# Prrc2a, Protein PRRC2A in Mus musculus (entries 1 to 212 of 424)

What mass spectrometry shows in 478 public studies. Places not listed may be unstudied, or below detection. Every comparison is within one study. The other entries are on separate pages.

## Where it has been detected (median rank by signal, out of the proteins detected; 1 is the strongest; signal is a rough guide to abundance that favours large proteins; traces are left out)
* ML-1 cells: no. 420 of 7000 (1 study)
* B16-F10 cells: no. 500 of 7400 (1 study)
* embryo head: no. 500 of 7400 (1 study)
* E0771 cells: no. 510 of 6000 (1 study)
* induced regulatory T cells: no. 500 of 3800 (1 study)
* KP-1 cells: no. 520 of 3600 (1 study)
* podocytes: no. 810 of 7400 (1 study)
* spermatocytes: no. 820 of 7000 (1 study)
* round spermatids: no. 790 of 6100 (2 studies, 600 to 980)
* Th2 cells: no. 890 of 7200 (2 studies, 880 to 900)
* lymph node T cells: no. 880 of 7000 (1 study)
* Th17 cells: no. 870 of 6000 (1 study)
* blood progenitor cells: no. 1000 of 8300 (1 study)
* glomeruli: no. 1200 of 9700 (1 study)
* colon epithelial cells: no. 980 of 6800 (3 studies, 700 to 1100)
* B16 cells: no. 890 of 5600 (1 study)
* KPK cells: no. 750 of 3700 (1 study)
* spermatogonia: no. 970 of 5900 (2 studies, 830 to 1100)
* posterior presomitic mesoderm: no. 1200 of 7400 (1 study)
* LM3 cells: no. 1000 of 5800 (1 study)
* MEF cells: no. 1000 of 5100 (1 study)
* head: no. 1100 of 5800 (1 study)
* BMA3.1A7 cells: no. 1100 of 5500 (1 study)
* cortical neurons (Mus musculus with West Nile virus): no. 1000 of 4800 (1 study)
* anterior presomitic mesoderm: no. 1300 of 7500 (1 study)
* fibroblasts: no. 1200 of 6400 (2 studies, 990 to 1300)
* CLU177 cells: no. 950 of 4100 (1 study)
* somites: no. 1300 of 7500 (1 study)
* activated B cells: no. 1300 of 7800 (2 studies, 1000 to 1600)
* hippocampal neurons: no. 1400 of 8000 (1 study)
* Renca cells: no. 470 of 920 (1 study)
* cortical cultures: no. 520 of 1100 (1 study)
* lung adenocarcinoma cells: no. 1200 of 5500 (1 study)
* hepatocytes: no. 1300 of 6600 (3 studies, 770 to 2400)
* LLC cells: no. 1200 of 5500 (1 study)
* thalamus: no. 1600 of 8800 (1 study)
* pancreatic cancer cells: no. 1400 of 7100 (1 study)
* mast cells: no. 1400 of 6600 (1 study)
* NIH-3T3 cells: no. 1200 of 4900 (7 studies, 400 to 2100)
* neural progenitor cells: no. 1200 of 4600 (2 studies, 980 to 1400)
* Pfa1 embryonic fibroblasts: no. 760 of 1900 (1 study)
* forebrain excitatory neurons: no. 1200 of 4700 (1 study)
* CD8+ T cells: no. 1500 of 6700 (11 studies, middle half 1200 to 2300)
* embryonic fibroblasts: no. 1400 of 5900 (22 studies, middle half 1200 to 1700)
* primary neurons: no. 1800 of 9200 (1 study)
* small intestine: no. 1300 of 5200 (1 study)
* preCFU-E bone marrow progenitors: no. 1200 of 4400 (1 study)
* embryonic cerebral cortex: no. 1500 of 6200 (2 studies, 1100 to 1900)
* cytotoxic T cells: no. 1600 of 6600 (5 studies, 1400 to 1700)
* skin fibroblasts: no. 1400 of 5400 (1 study)
* hepatoma cells: no. 1800 of 8600 (1 study)
* kidney medullary cells: no. 1300 of 4200 (1 study)
* MH22a cells: no. 1600 of 6300 (1 study)
* mIMCD-3 cells: no. 1400 of 5100 (2 studies, 1100 to 1800)
* midbrain: no. 1400 of 5100 (1 study)
* MutuDC cells: no. 1600 of 6400 (1 study)
* colon: no. 1900 of 8800 (3 studies, 1700 to 4700)
* preMegE bone marrow progenitors: no. 1300 of 4200 (1 study)
* activated CD4+ T cells: no. 1400 of 4600 (2 studies, 1000 to 1800)
* cardiac outflow tract: no. 1600 of 6200 (1 study)
* neocortex: no. 1500 of 5100 (1 study)
* cerebral cortex: no. 1600 of 5600 (8 studies, middle half 1200 to 2200)
* pluripotent stem cells: no. 1800 of 7000 (1 study)
* J774A.1 cells: no. 1700 of 5900 (1 study)
* reticulocytes: no. 990 of 2000 (1 study)
* liver sinusoidal endothelial cells: no. 1800 of 6500 (1 study)
* B cells: no. 1700 of 6000 (3 studies, 420 to 2300)
* colon epithelium (Mus musculus with Citrobacter rodentium): no. 1800 of 6300 (1 study)
* peritoneal mast cells: no. 1500 of 4700 (1 study)
* testis: no. 1900 of 6600 (6 studies, 630 to 3600)
* lineage-negative bone marrow cells: no. 1500 of 4000 (1 study)
* Neuro-2a cells: no. 1900 of 6900 (3 studies, 1400 to 2200)
* spinal cord: no. 1700 of 5300 (2 studies, 1400 to 2000)
* neural stem cells: no. 1500 of 4000 (3 studies, 1400 to 1900)
* large intestine: no. 2000 of 7300 (1 study)
* dentate gyrus: no. 1600 of 4700 (1 study)
* inhibitory forebrain neurons: no. 1500 of 3800 (1 study)
* cortical neurons: no. 1800 of 5800 (6 studies, 350 to 3200)
* bone marrow pro/pre-B cells: no. 1500 of 4200 (1 study)
* muscle-tendon junction: no. 1400 of 3400 (1 study)
* Pfa1 cells: no. 1500 of 4100 (1 study)
* small intestine epithelium: no. 1700 of 4900 (1 study)
* immortalized bone marrow-derived macrophages: no. 1600 of 4400 (5 studies, 1300 to 3000)
* spleen B cells: no. 1900 of 5900 (2 studies, 1500 to 2300)
* pre-B cells: no. 1400 of 3100 (1 study)
* lung fibroblasts: no. 2100 of 7100 (1 study)
* spinal cord neural stem cells: no. 1800 of 5400 (1 study)
* tendon: no. 1300 of 3000 (2 studies, 480 to 2200)
* retinal progenitor cells: no. 1700 of 4700 (1 study)
* glomerulus: no. 2000 of 6200 (4 studies, 1200 to 2600)
* Ba/F3 cells: no. 1700 of 4900 (3 studies, 1700 to 2000)
* gonadal white adipocytes: no. 2200 of 7600 (1 study)
* brain endothelial cells: no. 2000 of 6400 (2 studies, 1100 to 2900)
* tenocytes: no. 2000 of 6200 (1 study)
* kidney: no. 2000 of 6300 (10 studies, middle half 1700 to 3800)
* kidney glomerulus: no. 2400 of 8800 (1 study)
* prefrontal cortex: no. 1900 of 5600 (4 studies, 1500 to 2000)
* gastruloids: no. 1800 of 5000 (1 study)
* bone marrow monocytes: no. 1700 of 4100 (1 study)
* subcutaneous white adipose tissue: no. 2200 of 7100 (2 studies, 2200 to 2300)
* intestinal crypts: no. 1700 of 4100 (1 study)
* cerebellum: no. 2100 of 6000 (7 studies, 1300 to 4100)
* gonadal adipose tissue: no. 2100 of 6400 (1 study)
* cardiac endothelial cells: no. 1200 of 2100 (1 study)
* naive CD4+ T cells: no. 1800 of 4200 (2 studies, 1300 to 2200)
* striatum: no. 2000 of 5400 (8 studies, middle half 1200 to 3000)
* proximal colon: no. 2200 of 5900 (1 study)
* muscle: no. 1700 of 3500 (1 study)
* small cell lung cancer cells: no. 2100 of 5700 (1 study)
* cancer-associated fibroblasts: no. 2100 of 5500 (1 study)
* muscle stem cells: no. 2200 of 5900 (2 studies, 2000 to 2300)
* olfactory bulb: no. 2000 of 5200 (2 studies, 1200 to 2900)
* liver endothelial cells: no. 1800 of 4100 (1 study)
* brain: no. 2200 of 5800 (29 studies, middle half 1900 to 2700)
* renal proximal tubule cells: no. 1300 of 2000 (1 study)
* lung tumor: no. 2000 of 5000 (2 studies, 1300 to 2800)
* bone marrow-derived macrophages: no. 2300 of 6200 (6 studies, 1300 to 4000)
* ileum: no. 2300 of 6100 (1 study)
* NCU10K cells: no. 1700 of 3600 (1 study)
* mini-oocytes: no. 2300 of 6000 (1 study)
* C2C12 cells: no. 2300 of 6100 (2 studies, 2100 to 2400)
* neuroblastoma tumor: no. 2600 of 8200 (2 studies, 2400 to 2900)
* embryonic stem cells: no. 2100 of 5000 (22 studies, middle half 1600 to 2400)
* distal colon: no. 2300 of 6000 (1 study)
* thymus: no. 2600 of 7800 (3 studies, 1500 to 3100)
* diaphragm: no. 2300 of 6100 (1 study)
* hypothalamus: no. 2400 of 6700 (4 studies, 2100 to 3700)
* forebrain: no. 2600 of 7600 (1 study)
* primary hepatocytes: no. 2100 of 4900 (2 studies, 1400 to 2800)
* ovary: no. 2500 of 6900 (2 studies, 2100 to 2800)
* spleen: no. 2600 of 7500 (9 studies, middle half 2000 to 3700)
* retina: no. 2300 of 5800 (7 studies, 800 to 3500)
* glomerular endothelial cells: no. 1900 of 4000 (1 study)
* BV-2 cells: no. 2400 of 6100 (4 studies, 1500 to 4600)
* peritoneal exudate cells: no. 2100 of 4700 (1 study)
* leukemia stem cells: no. 2400 of 6100 (2 studies, 2300 to 2500)
* intestinal epithelial cells: no. 2600 of 7300 (1 study)
* MPC3 cells: no. 1500 of 2500 (1 study)
* T cells: no. 2400 of 6100 (3 studies, 1700 to 2400)
* primary myoblasts: no. 2200 of 5000 (2 studies, 2000 to 2400)
* liver: no. 2300 of 5700 (47 studies, middle half 1600 to 2700)
* GT1-7 cells: no. 1900 of 3700 (1 study)
* cultured hippocampal neurons: no. 2100 of 4400 (1 study)
* kidney tubules: no. 2400 of 6100 (2 studies, 2300 to 2500)
* intestinal organoids: no. 2100 of 4600 (3 studies, 1500 to 2500)
* mammary tumor cells: no. 1600 of 2700 (1 study)
* pancreatic cancer organoids: no. 2300 of 5100 (1 study)
* microglia: no. 2500 of 6100 (6 studies, 2000 to 3700)
* MIN6 cells: no. 2900 of 8300 (1 study)
* embryo: no. 2300 of 5400 (2 studies, 1500 to 3200)
* colon (Mus musculus with Citrobacter rodentium): no. 2200 of 4700 (1 study)
* pancreatic islets: no. 2700 of 7200 (4 studies, 2200 to 3300)
* Paneth cells (Mus musculus with Salmonella enterica): no. 2200 of 4600 (1 study)
* C2C12 myotubes: no. 2300 of 5300 (2 studies, 2000 to 2700)
* bone marrow inflammatory monocytes: no. 2700 of 6700 (1 study)
* naive CD8+ T cells: no. 2200 of 4700 (2 studies, 1900 to 2600)
* Hepa 1-6 cells: no. 2900 of 7800 (1 study)
* intestine: no. 2900 of 7600 (3 studies, 2100 to 3000)
* IMG microglial cells: no. 2900 of 7700 (2 studies, 2400 to 3400)
* activated splenocytes: no. 2400 of 5000 (1 study)
* lung: no. 2600 of 6300 (15 studies, middle half 2000 to 3200)
* blastocyst: no. 2200 of 4400 (3 studies, 1600 to 2500)
* cecum: no. 2200 of 4200 (1 study)
* RAW264.7 cells: no. 2400 of 5300 (3 studies, 1700 to 2800)
* T-cell blasts: no. 2100 of 4100 (1 study)
* heart: no. 2600 of 5900 (7 studies, 1600 to 3600)
* spinal cord stem cell cultures: no. 2400 of 4900 (1 study)
* Paneth cells: no. 2300 of 4600 (1 study)
* AML12 cells: no. 2500 of 5600 (2 studies, 1800 to 3200)
* CGR8 cells: no. 2600 of 6000 (1 study)
* neural retina: no. 2700 of 6200 (2 studies, 2200 to 3200)
* bone marrow: no. 3000 of 7600 (2 studies, 2500 to 3400)
* AML cells: no. 2500 of 5600 (1 study)
* hippocampus: no. 2400 of 4800 (25 studies, middle half 1900 to 2700)
* pancreatic epithelial cells: no. 2500 of 5400 (1 study)
* natural killer cells: no. 2300 of 4600 (2 studies, 1600 to 3000)
* 3T3-L1 adipocytes: no. 1900 of 3000 (1 study)
* skeletal muscle: no. 2500 of 5100 (4 studies, 1200 to 3600)
* nucleus pulposus: no. 2300 of 4300 (1 study)
* dorsal root ganglion: no. 3100 of 7900 (3 studies, 640 to 3100)
* full-grown oocytes: no. 2200 of 3800 (2 studies, 2100 to 2200)
* lens: no. 2000 of 3200 (1 study)
* CD4+ T cells: no. 3000 of 7100 (7 studies, 1300 to 3500)
* cortex: no. 2600 of 5400 (2 studies, 2300 to 2900)
* paw skin: no. 3000 of 6900 (2 studies, 2700 to 3300)
* immortalized macrophages: no. 2600 of 4900 (1 study)
* oocytes: no. 2300 of 3700 (3 studies, 2200 to 2800)
* astrocytes: no. 3200 of 6800 (2 studies, 2100 to 4300)
* osteoclasts: no. 2300 of 3400 (1 study)
* cortico-hippocampal neurons: no. 2500 of 4000 (1 study)
* pericytes: no. 2800 of 5000 (1 study)
* γδT17 cells: no. 3200 of 6100 (1 study)
* bEnd.3 cells: no. 3000 of 5300 (2 studies, 2600 to 3400)
* right atrium: no. 3100 of 5500 (2 studies, 2900 to 3300)
* epididymal white adipose tissue: no. 3100 of 5500 (4 studies, 2200 to 3300)
* calvarial osteoblasts: no. 3000 of 4800 (1 study)
* left atrium: no. 3100 of 5300 (2 studies, 2800 to 3400)
* stomach: no. 3700 of 7700 (3 studies, 2700 to 4600)
* right ventricle: no. 3100 of 5100 (1 study)
* marginal zone B cells: no. 3000 of 4900 (1 study)
* MII oocytes: no. 3100 of 5200 (2 studies)
* splenic marginal zone B cells: no. 3000 of 4900 (1 study)
* pancreas: no. 3800 of 7400 (2 studies, 3400 to 4100)
* bone marrow neutrophils: no. 2900 of 4200 (1 study)
* late 1-cell embryo: no. 3200 of 5200 (2 studies, 3100 to 3200)
* sciatic nerve: no. 3800 of 7000 (3 studies, 3500 to 4300)
* quadriceps muscle: no. 3100 of 4700 (2 studies, 2800 to 3400)
* nucleus accumbens: no. 3300 of 5400 (1 study)
* corpus callosum: no. 3300 of 5100 (2 studies, 3000 to 3600)
* left ventricle: no. 3300 of 5100 (2 studies, 3100 to 3500)
* Hoxb8-derived macrophages: no. 3300 of 5100 (2 studies, 2500 to 4100)
* iKras PDAC cells: no. 3300 of 5100 (1 study)